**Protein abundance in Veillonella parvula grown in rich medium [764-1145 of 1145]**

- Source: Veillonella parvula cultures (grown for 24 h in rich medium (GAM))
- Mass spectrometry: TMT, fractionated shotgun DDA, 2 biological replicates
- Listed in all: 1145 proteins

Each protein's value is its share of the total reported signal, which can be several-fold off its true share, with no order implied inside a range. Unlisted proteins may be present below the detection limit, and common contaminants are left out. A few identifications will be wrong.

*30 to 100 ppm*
symbol	protein
aroB	3-dehydroquinate synthase
carA	Carbamoyl phosphate synthase small chain
coaBC	Coenzyme A biosynthesis bifunctional protein CoaBC
coaX	Type III pantothenate kinase
cybH	Ni/Fe-hydrogenase, b-type cytochrome subunit
cydD	Thiol reductant ABC exporter subunit CydD
dapF	Diaminopimelate epimerase
deoC	Deoxyribose-phosphate aldolase
feoB	Ferrous iron transport protein B
hrcA	Heat-inducible transcription repressor HrcA
hslO	33 kDa chaperonin
htpX	Protease HtpX homolog
ilvA	threonine ammonia-lyase
ispD	Bifunctional enzyme IspD/IspF
KHZ90_00515	Helix-turn-helix domain-containing protein
KHZ90_01080	DUF1385 domain-containing protein
KHZ90_01250	DUF3656 domain-containing protein
KHZ90_02115	UPF0735 ACT domain-containing protein KHZ90_02115
KHZ90_02130	RNA methyltransferase
KHZ90_02710	YlxR family protein
KHZ90_02725	Uncharacterized protein
KHZ90_02730	Lytic transglycosylase domain-containing protein
KHZ90_02845	D,D-heptose 1,7-bisphosphate phosphatase
KHZ90_02990	Anaerobic C4-dicarboxylate transporter
KHZ90_05155	NAD(P)H-binding protein
KHZ90_06675	DUF4931 domain-containing protein
KHZ90_06680	Oxidized purine nucleoside triphosphate hydrolase
KHZ90_06815	Nucleoid-associated protein KHZ90_06815
KHZ90_07065	DUF1934 domain-containing protein
KHZ90_07590	Uncharacterized protein
KHZ90_07940	Septum formation initiator family protein
KHZ90_08000	ATP-binding cassette domain-containing protein
KHZ90_10185	Nitric-oxide reductase large subunit
leuA	2-isopropylmalate synthase
leuC	3-isopropylmalate dehydratase large subunit
lptC	LPS export ABC transporter periplasmic protein LptC
mazG	Nucleoside triphosphate pyrophosphohydrolase
metA	Homoserine O-acetyltransferase
mnmE	tRNA modification GTPase MnmE
mobB	Molybdopterin-guanine dinucleotide biosynthesis protein B
mreB	Cell shape-determining protein MreB
mtnP	Probable 6-oxopurine nucleoside phosphorylase
murI	Glutamate racemase
nadD	Probable nicotinate-nucleotide adenylyltransferase
nfo	Probable endonuclease 4
pfkB	Tagatose-6-phosphate kinase
polC	DNA polymerase III PolC-type
poxB	Pyruvate dehydrogenase [ubiquinone]
priA	Primosomal protein N'
purF	Amidophosphoribosyltransferase
rbfA	Ribosome-binding factor A
RDV51_00015	CGGC domain-containing protein
RDV51_00100	ABC transporter substrate-binding protein
RDV51_00165	ABC transporter substrate-binding protein
RDV51_00465	Membrane biogenesis protein AsmA
RDV51_00580	YhcH/YjgK/YiaL family protein
RDV51_00690	SEL1-like repeat protein
RDV51_00705	HAD hydrolase family protein
RDV51_00845	DNA repair exonuclease
RDV51_00975	Metal ABC transporter ATP-binding protein
RDV51_01170	Adenosylcobinamide amidohydrolase
RDV51_01290	Amino acid ABC transporter ATP-binding protein
RDV51_01635	isochorismate synthase
RDV51_01780	Trypsin-like peptidase domain-containing protein
RDV51_01820	Pyrimidine-nucleoside phosphorylase
RDV51_01905	YerC/YecD family TrpR-related protein
RDV51_02160	Efflux RND transporter periplasmic adaptor subunit
RDV51_02315	PfkB family carbohydrate kinase
RDV51_02600	Uncharacterized protein
RDV51_02615	Helix-turn-helix transcriptional regulator
RDV51_02840	dTTP/UTP pyrophosphatase
RDV51_02890	Ribonuclease G
RDV51_02960	Replication-associated recombination protein A
RDV51_03370	ABC transporter substrate-binding protein
RDV51_03490	Cell division protein FtsQ/DivIB
RDV51_03530	GH3 auxin-responsive promoter
RDV51_03585	Sugar-binding domain-containing protein
RDV51_03620	ATPase, T2SS/T4P/T4SS family
RDV51_03840	ComEC/Rec2 family competence protein
RDV51_04095	DUF308 domain-containing protein
RDV51_04925	Lysophospholipid acyltransferase family protein
RDV51_05400	Riboflavin biosynthesis protein
RDV51_05635	Antibiotic biosynthesis monooxygenase
RDV51_05645	DMP19 family protein
RDV51_05655	SMI1/KNR4 family protein
RDV51_05965	ABC transporter ATP-binding protein
RDV51_05970	Branched-chain amino acid ABC transporter permease
RDV51_05985	ABC-F family ATP-binding cassette domain-containing protein
RDV51_06020	Ribonuclease H
RDV51_06555	LptF/LptG family permease
RDV51_06605	3-deoxy-D-manno-octulosonic acid transferase
RDV51_06795	Phosphatase
RDV51_06800	S1 RNA-binding domain-containing protein
RDV51_06880	ABC transporter permease
RDV51_06895	DUF2812 domain-containing protein
RDV51_06910	Cytochrome ubiquinol oxidase subunit I
RDV51_06975	Peptidase C39-like domain-containing protein
RDV51_06995	Nuclease SbcCD subunit C
RDV51_07135	LysR family transcriptional regulator
RDV51_07170	ShlB/FhaC/HecB family hemolysin secretion/activation protein
RDV51_07210	Helix-turn-helix domain-containing protein
RDV51_07275	DUF421 domain-containing protein
RDV51_07320	Cupin domain-containing protein
RDV51_07325	Copper chaperone CopZ
RDV51_07805	UPF0340 protein RDV51_07805
RDV51_07980	ABC transporter substrate-binding protein
RDV51_08075	Rrf2 family transcriptional regulator
RDV51_08115	HAD family hydrolase
RDV51_08235	Bifunctional chorismate mutase/prephenate dehydratase
RDV51_08540	GDSL-type esterase/lipase family protein
RDV51_08975	Uracil-DNA glycosylase
RDV51_09130	Lactate utilization protein
RDV51_09265	5'-nucleotidase, lipoprotein e(P4) family
RDV51_09395	beta-N-acetylhexosaminidase
RDV51_09485	Flavin reductase
RDV51_09715	M23 family metallopeptidase
RDV51_09745	Methionine synthase
RDV51_09750	Methylenetetrahydrofolate reductase
recD2	ATP-dependent RecD2 DNA helicase
recF	DNA replication and repair protein RecF
recJ	Single-stranded-DNA-specific exonuclease RecJ
rlmB	23S rRNA (Guanosine(2251)-2'-O)-methyltransferase RlmB
rph	Ribonuclease PH
rpmF	Large ribosomal subunit protein bL32
rsmH	Ribosomal RNA small subunit methyltransferase H
rsmI	Ribosomal RNA small subunit methyltransferase I
sdaAB	L-serine deaminase
thiL	Thiamine-monophosphate kinase
trmFO	Methylenetetrahydrofolate--tRNA-(uracil-5-)-methyltransferase TrmFO
tsaB	tRNA (Adenosine(37)-N6)-threonylcarbamoyltransferase complex dimerization subunit type 1 TsaB
uvrC	UvrABC system protein C
whiA	Probable cell division protein WhiA
yedF	Sulfurtransferase-like selenium metabolism protein YedF
yfbR	5'-deoxynucleotidase
yhbY	Ribosome assembly RNA-binding protein YhbY
yvcK	Putative gluconeogenesis factor

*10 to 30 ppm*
gene	description
argC	N-acetyl-gamma-glutamyl-phosphate reductase
argF	Ornithine carbamoyltransferase
aroA	3-phosphoshikimate 1-carboxyvinyltransferase
bioF	8-amino-7-ketopelargonate synthase
cbiD	Cobalt-precorrin-5B C(1)-methyltransferase
cbiE	Precorrin-6y C5,15-methyltransferase (Decarboxylating) subunit CbiE
cobK	Precorrin-6A reductase
cobU	Adenosylcobinamide kinase
dusB	tRNA-dihydrouridine synthase
fmt	Methionyl-tRNA formyltransferase
folE	GTP cyclohydrolase 1
fumC	Fumarate hydratase class II
gatC	Aspartyl/glutamyl-tRNA(Asn/Gln) amidotransferase subunit C
grpE	Protein GrpE
hisC	Histidinol-phosphate aminotransferase
hisD	Histidinol dehydrogenase
hydF	[FeFe] hydrogenase H-cluster maturation GTPase HydF
hypA	Hydrogenase maturation factor HypA
ispE	4-diphosphocytidyl-2-C-methyl-D-erythritol kinase
khpA	RNA-binding protein KhpA
KHZ90_00125	Flavodoxin
KHZ90_01100	Low molecular weight protein arginine phosphatase
KHZ90_01505	TRAM domain-containing protein
KHZ90_02085	Uncharacterized protein
KHZ90_04170	CsbD family protein
KHZ90_04230	ATP-binding cassette domain-containing protein
KHZ90_04255	Metalloregulator ArsR/SmtB family transcription factor
KHZ90_04275	Amino acid ABC transporter permease
KHZ90_06265	Uncharacterized protein
KHZ90_06590	ABC transporter permease subunit
KHZ90_07680	Uncharacterized protein
KHZ90_07835	Acetyl-CoA carboxylase biotin carboxyl carrier protein subunit domain protein
KHZ90_08855	carbonic anhydrase
KHZ90_08910	DUF4198 domain-containing protein
KHZ90_09185	tRNA threonylcarbamoyladenosine dehydratase
KHZ90_10015	Energy-coupling factor transporter ATP-binding protein EcfA2
KHZ90_10020	ABC transporter ATP-binding protein
leuD	3-isopropylmalate dehydratase small subunit
mcsB	Protein-arginine kinase
menC	o-succinylbenzoate synthase
menE	2-succinylbenzoate--CoA ligase
menH	Putative 2-succinyl-6-hydroxy-2,4-cyclohexadiene-1-carboxylate synthase
mmuM	Homocysteine S-methyltransferase
msrB	Peptide methionine sulfoxide reductase MsrA
mtaB	tRNA (N(6)-L-threonylcarbamoyladenosine(37)-C(2))-methylthiotransferase MtaB
nth	Endonuclease III
psd	Phosphatidylserine decarboxylase proenzyme
purM	Phosphoribosylformylglycinamidine cyclo-ligase
pyrD	Dihydroorotate dehydrogenase
pyrK	Dihydroorotate dehydrogenase B (NAD(+)), electron transfer subunit
pyrR	Bifunctional protein PyrR
queA	S-adenosylmethionine:tRNA ribosyltransferase-isomerase
queF	NADPH-dependent 7-cyano-7-deazaguanine reductase
radA	DNA repair protein RadA
rbsC	Ribose ABC transporter permease
rbsD	D-ribose pyranase
rbsK	Ribokinase
RDV51_00385	Antitoxin
RDV51_00660	DUF805 domain-containing protein
RDV51_00800	Zinc ABC transporter substrate-binding protein
RDV51_00925	LysR family transcriptional regulator
RDV51_00930	LysE family transporter
RDV51_00940	carbonic anhydrase
RDV51_01075	MetQ/NlpA family ABC transporter substrate-binding protein
RDV51_01105	PLP-dependent aspartate aminotransferase family protein
RDV51_01175	Mechanosensitive ion channel family protein
RDV51_01665	PaaI family thioesterase
RDV51_01760	Uncharacterized protein
RDV51_01770	histidine kinase
RDV51_02065	ESPR-type extended signal peptide-containing protein
RDV51_02085	AI-2E family transporter
RDV51_02215	ABC-F family ATP-binding cassette domain-containing protein
RDV51_02305	Flavodoxin family protein
RDV51_02440	Metallophosphoesterase
RDV51_02465	Aspartate aminotransferase family protein
RDV51_02500	Molybdopterin molybdenumtransferase
RDV51_02810	Pseudouridine synthase
RDV51_03170	Uncharacterized protein
RDV51_03295	Polysaccharide biosynthesis protein
RDV51_03660	Uncharacterized protein
RDV51_03760	Helix-turn-helix transcriptional regulator
RDV51_03810	Glycosyltransferase family 2 protein
RDV51_03880	histidine kinase
RDV51_03905	Diaminopimelate decarboxylase
RDV51_04100	DUF4080 domain-containing protein
RDV51_04365	DUF4241 domain-containing protein
RDV51_04380	VanW family protein
RDV51_04935	NAD(P)/FAD-dependent oxidoreductase
RDV51_04940	Pseudouridine synthase
RDV51_05470	RNA ligase
RDV51_05625	Methylated-DNA--[protein]-cysteine S-methyltransferase
RDV51_05650	DUF2262 domain-containing protein
RDV51_05835	DUF177 domain-containing protein
RDV51_05880	UDP-glucose 6-dehydrogenase
RDV51_06050	Uncharacterized protein
RDV51_06160	Sodium/glutamate symporter
RDV51_06245	Aminotransferase class I/II-fold pyridoxal phosphate-dependent enzyme
RDV51_06580	HAD-IIIA family hydrolase
RDV51_06685	ABC transporter ATP-binding protein
RDV51_06815	Uncharacterized protein
RDV51_06860	Serine hydrolase
RDV51_06870	ABC transporter ATP-binding protein
RDV51_07070	WYL domain-containing protein
RDV51_07090	Cell division protein FtsL
RDV51_07095	SAP domain-containing protein
RDV51_07425	Nicotinate-nucleotide--dimethylbenzimidazole phosphoribosyltransferase
RDV51_07930	Alanine/glycine:cation symporter family protein
RDV51_08005	Nickel import system permease protein NikB
RDV51_08170	DUF389 domain-containing protein
RDV51_08210	GNAT family N-acetyltransferase
RDV51_08325	DNA 3'-5' helicase
RDV51_08375	Efflux RND transporter periplasmic adaptor subunit
RDV51_08410	Nitrite/sulfite reductase
RDV51_09050	Uncharacterized protein
RDV51_09185	Zinc ribbon domain-containing protein YjdM
RDV51_09325	MotA/TolQ/ExbB proton channel family protein
RDV51_09360	Tetratricopeptide repeat protein
RDV51_09480	DUF3857 domain-containing protein
RDV51_09560	Cytosine permease
RDV51_09645	Uncharacterized protein
RDV51_09720	DUF4446 family protein
RDV51_09960	NAD-dependent epimerase/dehydratase family protein
RDV51_09980	Inverse autotransporter beta domain-containing protein
recG	ATP-dependent DNA helicase RecG
recR	Recombination protein RecR
rnc	Ribonuclease 3
rnhB	Ribonuclease HII
rnmV	Ribonuclease M5
rpiB	Ribose 5-phosphate isomerase B
rsmD	16S rRNA (Guanine(966)-N(2))-methyltransferase RsmD
ruvC	Crossover junction endodeoxyribonuclease RuvC
sbcD	Nuclease SbcCD subunit D
scpB	SMC-Scp complex subunit ScpB
selD	Selenide, water dikinase
speD	S-adenosylmethionine decarboxylase proenzyme
thiD	Hydroxymethylpyrimidine/phosphomethylpyrimidine kinase
tmcAL	tRNA(Met) cytidine acetate ligase
trmB	tRNA (guanine-N(7)-)-methyltransferase
trmD	tRNA (guanine-N(1)-)-methyltransferase
trmL	Putative tRNA (cytidine(34)-2'-O)-methyltransferase
trpA	Tryptophan synthase alpha chain
trpB	Tryptophan synthase beta chain
xseA	Exodeoxyribonuclease 7 large subunit
ybaK	Cys-tRNA(Pro)/Cys-tRNA(Cys) deacylase
ygiD	4,5-DOPA dioxygenase extradiol
ykfA	LD-carboxypeptidase
ylqF	Ribosome biogenesis GTPase A
yqeK	bis(5'-nucleosyl)-tetraphosphatase (symmetrical)

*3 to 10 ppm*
gene	description
acpS	Holo-[acyl-carrier-protein] synthase
argB	Acetylglutamate kinase
aroC	Chorismate synthase
bioB_1	Biotin synthase
bioW	6-carboxyhexanoate--CoA ligase
coaE	Dephospho-CoA kinase
ftsX	Cell division protein FtsX
glpT	Glycerol-3-phosphate transporter
hemW	Heme chaperone HemW
KHZ90_01465	SUF system NifU family Fe-S cluster assembly protein
KHZ90_02060	GHMP kinase
KHZ90_03785	Cytidine deaminase
KHZ90_05595	MotA/TolQ/ExbB proton channel family protein
KHZ90_06740	L-cystine uptake protein TcyP
KHZ90_06795	Pseudouridine synthase
KHZ90_07675	YitT family protein
KHZ90_08950	AAA family ATPase
KHZ90_10250	Ribosomal L7Ae/L30e/S12e/Gadd45 family protein
leuB	3-isopropylmalate dehydrogenase
lpxB	Lipid-A-disaccharide synthase
menA	1,4-dihydroxy-2-naphthoate octaprenyltransferase
menD	2-succinyl-5-enolpyruvyl-6-hydroxy-3-cyclohexene-1-carboxylate synthase
miaA	tRNA dimethylallyltransferase
mreC	Cell shape-determining protein MreC
mrnC	Mini-ribonuclease 3
oppF_2	Dipeptide/oligopeptide/nickel ABC transporter ATP-binding protein
purE	N5-carboxyaminoimidazole ribonucleotide mutase
queC	7-cyano-7-deazaguanine synthase
queD	6-carboxy-5,6,7,8-tetrahydropterin synthase
RDV51_00150	DUF4367 domain-containing protein
RDV51_00540	DNA starvation/stationary phase protection protein
RDV51_00815	PAS domain-containing protein
RDV51_01180	D-alanyl-D-alanine carboxypeptidase family protein
RDV51_01260	Uncharacterized protein
RDV51_01455	cysteine desulfurase
RDV51_01465	DUF3343 domain-containing protein
RDV51_01555	Basic amino acid ABC transporter substrate-binding protein
RDV51_01720	Uncharacterized protein
RDV51_01790	DUF1700 domain-containing protein
RDV51_01930	Thioesterase family protein
RDV51_02330	DUF4116 domain-containing protein
RDV51_02340	VWA-like domain-containing protein
RDV51_02445	M20 family metallopeptidase
RDV51_02475	Amidohydrolase
RDV51_02665	RuBisCO large subunit C-terminal-like domain-containing protein
RDV51_03340	Cobalt-precorrin 5A hydrolase
RDV51_03365	ABC transporter ATP-binding protein
RDV51_03935	HAD hydrolase-like protein
RDV51_04125	Hemolysin family protein
RDV51_04310	Riboflavin synthase
RDV51_04640	Ribosomal RNA small subunit methyltransferase E
RDV51_04960	DUF523 domain-containing protein
RDV51_05870	protein-tyrosine-phosphatase
RDV51_06040	acetyl-CoA C-acetyltransferase
RDV51_06350	SpoIID/LytB domain-containing protein
RDV51_06915	Rrf2 family transcriptional regulator
RDV51_07185	DUF600 family protein
RDV51_07240	precorrin-2 dehydrogenase
RDV51_07270	TIGR03960 family B12-binding radical SAM protein
RDV51_07280	DUF3290 family protein
RDV51_07435	Prephenate dehydrogenase/arogenate dehydrogenase family protein
RDV51_07650	BCCT family transporter
RDV51_08245	Type II toxin-antitoxin system RelB/DinJ family antitoxin
RDV51_08485	Metallophosphoesterase
RDV51_09150	DUF438 domain-containing protein
RDV51_09230	Uncharacterized protein
RDV51_09255	DUF6630 domain-containing protein
RDV51_09465	DNA-3-methyladenine glycosylase I
RDV51_09615	ATP-binding protein
RDV51_09970	Tat pathway signal protein
rsmG	Ribosomal RNA small subunit methyltransferase G
scdA	DUF542 domain-containing protein
sigH	RNA polymerase sporulation sigma factor SigH
tilS	tRNA(Ile)-lysidine synthase
ybeY	Endoribonuclease YbeY

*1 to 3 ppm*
gene	protein_name
epsC	Serine acetyltransferase
gltB	Glutamate synthase large subunit
KHZ90_04740	Energy transducer TonB
prmC	Release factor glutamine methyltransferase
RDV51_00080	ABC transporter ATP-binding protein
RDV51_00230	DUF4367 domain-containing protein
RDV51_03950	UvrB/UvrC motif-containing protein
RDV51_04385	Site-specific integrase
RDV51_04645	50S ribosomal protein L11 methyltransferase
RDV51_04880	NFACT RNA binding domain-containing protein
RDV51_06235	DNA polymerase III subunit delta
RDV51_06875	ABC transporter permease
RDV51_07050	Dihydrofolate reductase
RDV51_08270	NCS2 family permease
RDV51_09385	ClC family H(+)/Cl(-) exchange transporter
RDV51_09930	Glycosyltransferase
RDV51_09935	Polysaccharide deacetylase family protein
RDV51_09940	LicD family protein
rimM	Ribosome maturation factor RimM
rnpA	Ribonuclease P protein component

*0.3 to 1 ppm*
gene	name
KHZ90_07465	5-formyltetrahydrofolate cyclo-ligase
RDV51_03275	Nuclear transport factor 2 family protein
RDV51_08190	DUF4153 domain-containing protein